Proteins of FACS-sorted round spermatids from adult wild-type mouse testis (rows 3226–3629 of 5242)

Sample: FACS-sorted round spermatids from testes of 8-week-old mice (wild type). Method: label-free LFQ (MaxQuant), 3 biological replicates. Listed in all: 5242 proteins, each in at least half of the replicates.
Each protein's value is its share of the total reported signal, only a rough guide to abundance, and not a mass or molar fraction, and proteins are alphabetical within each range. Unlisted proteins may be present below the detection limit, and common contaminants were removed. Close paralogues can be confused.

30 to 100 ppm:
Alanine--tRNA ligase, mitochondrial (Aars2); L-aminoadipate-semialdehyde dehydrogenase-phosphopantetheinyl transferase (Aasdhppt); Mitochondrial potassium channel ATP-binding subunit (Abcb8); ATP-binding cassette sub-family D member 3 (Abcd3); Costars family protein ABRACL (Abracl); BRISC complex subunit Abraxas 2 (Abraxas2); Adrenocortical dysplasia protein (Acd); Lysophosphatidic acid phosphatase type 6 (Acp6); Disintegrin and metalloproteinase domain-containing protein 24 (Adam24); A disintegrin and metallopeptidase domain 3 (Adam3); Probable inactive tRNA-specific adenosine deaminase-like protein 3 (Adat3); 1-acyl-sn-glycerol-3-phosphate acyltransferase gamma (Agpat3); GTP:AMP phosphotransferase AK3, mitochondrial (Ak3); A-kinase anchor protein 1, mitochondrial (Akap1); Chitobiosyldiphosphodolichol beta-mannosyltransferase (Alg1); Anaphase-promoting complex subunit 4 (Anapc4); Ankyrin repeat and LEM domain-containing protein 2 (Ankle2); Ankyrin repeat domain-containing protein 17 (Ankrd17); Serine/threonine-protein phosphatase 6 regulatory ankyrin repeat subunit A (Ankrd28); Ankyrin repeat domain-containing protein 49 (Ankrd49); Acidic leucine-rich nuclear phosphoprotein 32 family member E (Anp32e); AP-1 complex subunit sigma-2 (Ap1s2); Amyloid-beta A4 precursor protein-binding family A member 1 (Apba1).
Rho GTPase-activating protein 17 (Arhgap17); ADP-ribosylation factor-like protein 2 (Arl2); PRA1 family protein 3 (Arl6ip5); Armadillo repeat-containing protein 10 (Armc10); LisH domain-containing protein ARMC9 (Armc9); Actin-related protein 2/3 complex subunit 5 (Arpc5); Arsenite methyltransferase (As3mt); Histone chaperone ASF1B (Asf1b); ATPase family AAA domain-containing protein 2 (Atad2); Autophagy protein 5 (Atg5); Endoplasmic reticulum transmembrane helix translocase (Atp13a1); Sodium/potassium-transporting ATPase subunit alpha-4 (Atp1a4); V-type proton ATPase 116 kDa subunit a 1 (Atp6v0a1); V-type proton ATPase subunit d 1 (Atp6v0d1); Ataxin-2 (Atxn2); Cell death regulator Aven (Aven); BH3-interacting domain death agonist (Bid); Baculoviral IAP repeat-containing protein 2 (Birc2); UPF0696 protein C11orf68 homolog (Bles03); Biogenesis of lysosome-related organelles complex 1 subunit 1 (Bloc1s1); Bridge-like lipid transfer protein family member 2 (Bltp2); Biorientation of chromosomes in cell division protein 1-like 1 (Bod1l); BRCA1-associated protein (Brap).
Mitotic checkpoint serine/threonine-protein kinase BUB1 (Bub1); Carbonic anhydrase 2 (Ca2); Ciliary-associated calcium-binding coiled-coil protein 1 (Cabcoco1); Calmodulin-regulated spectrin-associated protein 1 (Camsap1); Caspase-2 (Casp2); Coiled-coil domain-containing protein 116 (Ccdc116); Coiled-coil domain-containing protein 158 (Ccdc158); Coiled-coil domain-containing protein 25 (Ccdc25); Centrosomal protein CCDC61 (Ccdc61); Coiled-coil domain-containing protein 88B (Ccdc88b); Cyclin-Y (Ccny); Cyclin-dependent kinase 19 (Cdk19/Cdk8); Cyclin-dependent kinase-like 3 (Cdkl3); Centromere protein U (Cenpu); Centrosomal protein of 112 kDa (Cep112); Centrosomal protein of 170 kDa (Cep170); Centrosomal protein of 85 kDa-like (Cep85l); Cilia- and flagella-associated protein 410 (Cfap410); Cilia- and flagella-associated protein 74 (Cfap74); Cilia- and flagella-associated protein 90 (Cfap90); Putative glutathione-specific gamma-glutamylcyclotransferase 2 (Chac2); Charged multivesicular body protein 3 (Chmp3); Charged multivesicular body protein 7 (Chmp7).
CDGSH iron-sulfur domain-containing protein 3, mitochondrial (Cisd3); Chloride channel CLIC-like protein 1 (Clcc1); Mitochondrial disaggregase (Clpb); Putative lipid scramblase CLPTM1 (Clptm1); Clathrin light chain B (Cltb); CCR4-NOT transcription complex subunit 2 (Cnot2); Coronin-1A (Coro1a); Carboxypeptidase Q (Cpq); Carnitine O-palmitoyltransferase 1, liver isoform (Cpt1a); Adapter molecule crk (Crk); RNA polymerase II subunit A C-terminal domain phosphatase (Ctdp1); Catenin alpha-1 (Ctnna1); RNA polymerase-associated protein CTR9 homolog (Ctr9); Cytoplasmic tRNA 2-thiolation protein 2 (Ctu2); Pre-mRNA-splicing factor CWC22 homolog (Cwc22); Spliceosome-associated protein CWC27 homolog (Cwc27); NADH-cytochrome b5 reductase 2 (Cyb5r2); Cysteine and histidine-rich protein 1 (Cyhr1); Lanosterol 14-alpha demethylase (Cyp51a1); Small ribosomal subunit protein mS29 (Dap3); DDB1- and CUL4-associated factor 5 (Dcaf5); ATP-dependent RNA helicase DDX18 (Ddx18); DENN domain-containing protein 10 (Dennd10).
DENN domain-containing protein 5B (Dennd5b); Protein diaphanous homolog 1 (Diaph1); DmX-like protein 1 (Dmxl1); Dynein axonemal assembly factor 11 (Dnaaf11); Dynein axonemal intermediate chain 7 (Dnai7); DnaJ homolog subfamily B member 9 (Dnajb9); DnaJ homolog subfamily C member 17 (Dnajc17); DnaJ homolog subfamily C member 24 (Dnajc24); Dedicator of cytokinesis protein 6 (Dock6); Dynein regulatory complex subunit 7 (Drc7); Developmentally-regulated GTP-binding protein 2 (Drg2); Dual specificity protein phosphatase 22 (Dusp22); Dual specificity protein phosphatase 3 (Dusp3); Segment polarity protein dishevelled homolog DVL-1 (Dvl1); Decapping and exoribonuclease protein (Dxo); Endoplasmic reticulum membrane protein complex subunit 7 (Emc7); Emerin (Emd); Ectonucleoside triphosphate diphosphohydrolase 4 (Entpd4); Band 4.1-like protein 3 (Epb41l3); Epidermal growth factor receptor kinase substrate 8-like protein 3 (Eps8l3); Endoplasmic reticulum metallopeptidase 1 (Ermp1); Ethanolamine kinase 1 (Etnk1); Exocyst complex component 4 (Exoc4).
Exosome complex component MTR3 (Exosc6); Exosome complex component RRP43 (Exosc8); Exosome complex component RRP45 (Exosc9); Coagulation factor XIII A chain (F13a1); Glycosaminoglycan xylosylkinase (Fam20b); Tyrosine-protein kinase Fer (Fer); Four and a half LIM domains protein 5 (Fhl5); FK506-binding protein-like (Fkbpl); Filamin-A (Flna); Fibronectin type III domain-containing protein 11 (Fndc11); Fibronectin type III domain-containing protein 8 (Fndc8); Protein farnesyltransferase/geranylgeranyltransferase type-1 subunit alpha (Fnta); Protein farnesyltransferase subunit beta (Fntb); Focadhesin (Focad); Forkhead box protein K1 (Foxk1); Glucose-6-phosphate 1-dehydrogenase 2 (G6pd2); UDP-glucose 4-epimerase (Gale); Polypeptide N-acetylgalactosaminyltransferase 12 (Galnt12); Intron Large complex component GCFC2 (Gcfc2); FAD-linked sulfhydryl oxidase ALR (Gfer); GRB10-interacting GYF protein 2 (Gigyf2); Glutaminase kidney isoform, mitochondrial (Gls); Glycolipid transfer protein (Gltp).
Dihydroxyacetone phosphate acyltransferase (Gnpat); N-acetylglucosamine-6-sulfatase (Gns); Golgi phosphoprotein 3 (Golph3); Golgi SNAP receptor complex member 1 (Gosr1); Protein Aster-B (Gramd1b); Glutathione S-transferase kappa 1 (Gstk1); Glutathione S-transferase theta-1 (Gstt1); Glutathione S-transferase theta-4 (Gstt4); Maleylacetoacetate isomerase (Gstz1); General transcription factor IIH subunit 1 (Gtf2h1); Histone H1.0 (H1-0); GDH/6PGL endoplasmic bifunctional protein (H6pd); Intracellular hyaluronan-binding protein 4 (Habp4); 2-hydroxyacyl-CoA lyase 1 (Hacl1); Histone deacetylase 2 (Hdac2); HEAT repeat-containing protein 5B (Heatr5b); E3 ubiquitin-protein ligase HERC2 (Herc2); Hexokinase-2 (Hk2); Abasic site processing protein HMCES (Hmces); High mobility group protein B4 (Hmgb4); Hydroxymethylglutaryl-CoA lyase, mitochondrial (Hmgcl); Hydroxymethylglutaryl-CoA synthase, cytoplasmic (Hmgcs1); HORMA domain-containing protein 1 (Hormad1).
Heat shock protein beta-9 (Hspb9); Heat shock protein 105 kDa (Hsph1); Huntingtin (Htt); Islet cell autoantigen 1-like protein (Ica1l); Protein-S-isoprenylcysteine O-methyltransferase (Icmt); Isocitrate dehydrogenase [NADP], mitochondrial (Idh2); DNA-binding protein SMUBP-2 (Ighmbp2); Integrin-linked kinase-associated serine/threonine phosphatase 2C (Ilkap); 2-hydroxyacyl-CoA lyase 2 (Ilvbl); Inhibin alpha chain (Inha); Integrator complex subunit 4 (Ints4); Integrator complex subunit 6 (Ints6); Integrator complex subunit 8 (Ints8); Importin-13 (Ipo13); IQ calmodulin-binding motif-containing protein 1 (Iqcb1); Interferon regulatory factor 2-binding protein 2 (Irf2bp2); Intersectin-1 (Itsn1); Bifunctional arginine demethylase and lysyl-hydroxylase JMJD6 (Jmjd6); BTB/POZ domain-containing protein KCTD12 (Kctd12); ER lumen protein-retaining receptor 2 (Kdelr2); Kinesin-like protein KIF15 (Kif15); Kinesin-like protein KIF1B (Kif1b); Kinesin-like protein KIF23 (Kif23).
Endoribonuclease LACTB2 (Lactb2); Ragulator complex protein LAMTOR2 (Lamtor2); Lysocardiolipin acyltransferase 1 (Lclat1); Plastin-2 (Lcp1); Leukocyte receptor cluster member 8 homolog (Leng8); RNA polymerase-associated protein LEO1 (Leo1); LETM1 domain-containing protein LETM2, mitochondrial (Letm2); Legumain (Lgmn); Acyl-CoA:lysophosphatidylglycerol acyltransferase 1 (Lpgat1); Leucine-rich repeat-containing protein 49 (Lrrc49); U6 snRNA-associated Sm-like protein LSm7 (Lsm7); Lanosterol synthase (Lss); Protein LTV1 homolog (Ltv1); LYR motif-containing protein 4 (Lyrm4); E3 ubiquitin-protein transferase MAEA (Maea); E3 ubiquitin-protein ligase MARCHF5 (Marchf5); Methyl-CpG-binding domain protein 3 (Mbd3); Magnesium-dependent phosphatase 1 (Mdp1); MTOR-associated protein MEAK7 (Meak7); Mediator of RNA polymerase II transcription subunit 22 (Med22); Mediator of RNA polymerase II transcription subunit 25 (Med25); Mediator of RNA polymerase II transcription subunit 8 (Med8); Mediator of RNA polymerase II transcription subunit 9 (Med9).
tRNA N(3)-cytidine methyltransferase METTL2 (Mettl2); Mitofusin-1 (Mfn1); Probable ubiquitin carboxyl-terminal hydrolase MINDY-4 (Mindy4); Membrane metallo-endopeptidase-like 1 (Mmel1); MMS19 nucleotide excision repair protein homolog (Mms19); MOB kinase activator 2 (Mob2); Protein MON2 homolog (Mon2); MORN repeat-containing protein 5 (Morn5); 3-mercaptopyruvate sulfurtransferase (Mpst); Large ribosomal subunit protein uL1m (Mrpl1); Large ribosomal subunit protein mL44 (Mrpl44); Small ribosomal subunit protein mS22 (Mrps22); Small ribosomal subunit protein mS23 (Mrps23); Small ribosomal subunit protein uS9m (Mrps9); Mitochondrial peptide methionine sulfoxide reductase (Msra); Metal regulatory transcription factor 1 (Mtf1); C-1-tetrahydrofolate synthase, cytoplasmic (Mthfd1); Methylenetetrahydrofolate reductase (NADPH) (Mthfr); Translation initiation factor IF-2, mitochondrial (Mtif2); NADH-ubiquinone oxidoreductase chain 1 (Mtnd1); NADH-ubiquinone oxidoreductase chain 4 (Mtnd4); Microsomal triglyceride transfer protein large subunit (Mttp); Matrix-remodeling-associated protein 7 (Mxra7).
Myosin light chain kinase, smooth muscle (Mylk); Unconventional myosin-VI (Myo6); Unconventional myosin-IXa (Myo9a); N-alpha-acetyltransferase 20 (Naa20); N-alpha-acetyltransferase 40 (Naa40); Alpha-N-acetylgalactosaminidase (Naga); RNA cytidine acetyltransferase (Nat10); Alpha/beta-tubulin-N-acetyltransferase 9 (Nat9); Condensin complex subunit 1 (Ncapd2); Condensin complex subunit 2 (Ncaph); Nucleoporin NDC1 (Ndc1); NADH dehydrogenase [ubiquinone] 1 beta subcomplex subunit 11, mitochondrial (Ndufb11); E3 ubiquitin-protein ligase NEDD4 (Nedd4); Serine/threonine-protein kinase Nek4 (Nek4); Neudesin (Nenf); MKI67 FHA domain-interacting nucleolar phosphoprotein (Nifk); Nipped-B-like protein (Nipbl); NF-kappa-B inhibitor-interacting Ras-like protein 2 (Nkiras2); NmrA-like family domain-containing protein 1 (Nmral1); NAD(P) transhydrogenase, mitochondrial (Nnt); Nucleolar protein 8 (Nol8); Non-structural maintenance of chromosomes element 3 homolog (Nsmce3); 5'(3')-deoxyribonucleotidase, cytosolic type (Nt5c).
ADP-sugar pyrophosphatase (Nudt5); Ubiquitin thioesterase otulin (Otulin); Phosphofurin acidic cluster sorting protein 2 (Pacs2); PAX3- and PAX7-binding protein 1 (Paxbp1); mRNA (2'-O-methyladenosine-N(6)-)-methyltransferase (Pcif1); High affinity cAMP-specific and IBMX-insensitive 3',5'-cyclic phosphodiesterase 8A (Pde8a); [Pyruvate dehydrogenase [acetyl-transferring]]-phosphatase 1, mitochondrial (Pdp1); Pyruvate dehydrogenase phosphatase regulatory subunit, mitochondrial (Pdpr); Proenkephalin-A (Penk); Peroxisomal membrane protein 11B (Pex11b); ATP-dependent 6-phosphofructokinase, liver type (Pfkl); PHD finger protein 10 (Phf10); PH domain leucine-rich repeat-containing protein phosphatase 1 (Phlpp1); GPI-anchor transamidase component PIGU (Pigu); Phosphatidylinositol 4-phosphate 3-kinase C2 domain-containing subunit alpha (Pik3c2a); 1-phosphatidylinositol 3-phosphate 5-kinase (Pikfyve); Phosphatidylserine decarboxylase proenzyme, mitochondrial (Pisd); Phospholipase B-like 1 (Plbd1); Arginine/serine-rich protein PNISR (Pnisr); DNA-directed RNA polymerases I and III subunit RPAC2 (Polr1d); DNA-directed RNA polymerase II subunit RPB7 (Polr2g); DNA-directed RNA polymerase III subunit RPC4 (Polr3d); Peptidyl-prolyl cis-trans isomerase E (Ppie).
Protein phosphatase 1 regulatory subunit 12A (Ppp1r12a); Serine/threonine-protein phosphatase 2A 55 kDa regulatory subunit B delta isoform (Ppp2r2d); Serine/threonine-protein phosphatase 2A 56 kDa regulatory subunit epsilon isoform (Ppp2r5e); Protein phosphatase 3 catalytic subunit alpha (Ppp3ca); Serine/threonine-protein phosphatase 4 regulatory subunit 4 (Ppp4r4); 5'-AMP-activated protein kinase catalytic subunit alpha-1 (Prkaa1); Protein PRRC2C (Prrc2c); Inactive serine protease 45 (Prss45); Serine protease 52 (Prss52); Homologous-pairing protein 2 homolog (Psmc3ip); Proteasome assembly chaperone 3 (Psmg3); Focal adhesion kinase 1 (Ptk2); Tyrosine-protein phosphatase non-receptor type 9 (Ptpn9); Pituitary tumor-transforming gene 1 protein-interacting protein (Pttg1ip); Pseudouridylate synthase 7 homolog (Pus7); Uncharacterized protein FLJ45252 homolog (Q6PIU9); Uncharacterized protein C17orf50 homolog (Q8C1R3); Small membrane A-kinase anchor protein (Q9CPS8); Queuine tRNA-ribosyltransferase accessory subunit 2 (Qtrt2); Ras-related protein Rab-23 (Rab23); Ras-related protein Rab-28 (Rab28); Rab-3A-interacting protein (Rab3ip); Prenylated Rab acceptor protein 1 (Rabac1).
Rab GTPase-binding effector protein 1 (Rabep1); Rab GTPase-binding effector protein 2 (Rabep2); Rab5 GDP/GTP exchange factor (Rabgef1); Ras-related protein Ral-B (Ralb); Ral GTPase-activating protein subunit beta (Ralgapb); RNA guanine-N7 methyltransferase activating subunit (Ramac); Ran-binding protein 10 (Ranbp10); Ras-related protein Rap-1A (Rap1a); Retinoblastoma-binding protein 5 (Rbbp5); Receptor expression-enhancing protein 4 (Reep4); Receptor expression-enhancing protein 5 (Reep5); Replication factor C subunit 1 (Rfc1); Rho-related GTP-binding protein RhoG (Rhog); E3 ubiquitin-protein ligase RMND5A (Rmnd5a); Rho-associated protein kinase 1 (Rock1); Rho-associated protein kinase 2 (Rock2); Retinitis pigmentosa 9 protein homolog (rp9); Ras-related GTP-binding protein C (Rragc); RNA polymerase-associated protein RTF1 homolog (Rtf1); NAD(P)H oxidoreductase RTN4IP1, mitochondrial (Rtn4ip1); RWD domain-containing protein 1 (Rwdd1); Secretory carrier-associated membrane protein 3 (Scamp3); Syntenin-1 (Sdcbp).
Protein transport protein Sec23B (Sec23b); Protein transport protein Sec61 subunit alpha isoform 2 (Sec61a2); Septin-11 (Septin11); Septin-9 (Septin9); Serpin H1 (Serpinh1); Histone-lysine N-methyltransferase SETDB1 (Setdb1); Vesicle transport protein SFT2C (Sft2d3); NAD-dependent protein deacylase sirtuin-5, mitochondrial (Sirt5); Solute carrier family 38 member 10 (Slc38a10); Choline transporter-like protein 2 (Slc44a2); Structure-specific endonuclease subunit SLX4 (Slx4); Mothers against decapentaplegic homolog 2 (Smad2/Smad3/Smad9); Snurportin-1 (Snupn); Sorbin and SH3 domain-containing protein 1 (Sorbs1); Spermatogenesis-associated protein 46 (Spata46); Spindle and centriole-associated protein 1 (Spice1); Sequestosome-1 (Sqstm1); SLIT-ROBO Rho GTPase-activating protein 2 (Srgap2); Signal recognition particle receptor subunit alpha (Srpra); Double-stranded RNA-binding protein Staufen homolog 1 (Stau1); Serine/threonine-protein kinase 38 (Stk38); Steryl-sulfatase (Sts); Succinate--CoA ligase [GDP-forming] subunit beta, mitochondrial (Suclg2).
SUN domain-containing protein 5 (Sun5); Synaptonemal complex protein 2 (Sycp2); Synergin gamma (Synrg); Transforming acidic coiled-coil-containing protein 3 (Tacc3); Serine/threonine-protein kinase TAO1 (Taok1); Tax1-binding protein 3 (Tax1bp3); TBC1 domain family member 17 (Tbc1d17); Transducin beta-like protein 3 (Tbl3); Tektin-5 (Tekt5); Testis-specific expressed protein 55 (Tex55); Protein-glutamine gamma-glutamyltransferase 2 (Tgm2); Trans-Golgi network integral membrane protein 1 (Tgoln1/Tgoln2); THO complex subunit 2 (Thoc2); Mitochondrial import inner membrane translocase subunit Tim10 (Timm10); Mitochondrial import inner membrane translocase subunit Tim17-B (Timm17b); Translation machinery-associated protein 16 (Tma16); Transmembrane and coiled-coil domain-containing protein 5A (Tmco5a); Voltage-gated monoatomic cation channel TMEM109 (Tmem109); Transmembrane protein 11, mitochondrial (Tmem11); Transmembrane protein 115 (Tmem115); Protein kish-A (Tmem167a); Novel acetylcholine receptor chaperone (Tmem35a); Transmembrane protein 87A (Tmem87a).
Thioredoxin-related transmembrane protein 2 (Tmx2); TOM1-like protein 2 (Tom1l2); DNA topoisomerase 2-beta (Top2b); TP53-binding protein 1 (Tp53bp1); Trafficking protein particle complex subunit 2-like protein (Trappc2l); Transcription intermediary factor 1-alpha (Trim24); Pre-rRNA-processing protein TSR2 homolog (Tsr2); Testis-specific serine/threonine-protein kinase 1 (Tssk1b); Tetratricopeptide repeat protein 29 (Ttc29); Protein polyglycylase TTLL10 (Ttll10); Speckle targeted PIP5K1A-regulated poly(A) polymerase (Tut1); UDP-N-acetylhexosamine pyrophosphorylase-like protein 1 (Uap1l1); Ubiquitin-associated protein 2 (Ubap2); UDP-glucuronosyltransferase 1A6 (Ugt1a6); Ubiquinol-cytochrome c reductase complex assembly factor 1 (Uqcc1); Uroporphyrinogen decarboxylase (Urod); Ubiquitin carboxyl-terminal hydrolase 3 (Usp3); Protein VAC14 homolog (Vac14); Vacuolar ATPase assembly protein VMA12 (Vma12); von Willebrand factor A domain-containing protein 5A (Vwa5a); WD repeat-containing protein 13 (Wdr13); WD repeat-containing protein 43 (Wdr43); Pre-mRNA-splicing regulator WTAP (Wtap).
Protein WWC2 (Wwc2); X-linked lymphocyte-regulated protein 5C (Xlr5c); Exportin-6 (Xpo6); Tyrosine-protein kinase Yes (Yes1); Probable splicing factor YJU2B (Yju2b); Protein yippee-like 5 (Ypel5); YTH domain-containing family protein 2 (Ythdf2); Transcriptional repressor protein YY1 (Yy1); AN1-type zinc finger protein 6 (Zfand6); Zinc finger MYM-type protein 4 (Zmym4); Zinc finger protein 346 (Znf346); Zinc finger protein 821 (Znf821); Zinc finger and SCAN domain-containing protein 21 (Zscan21).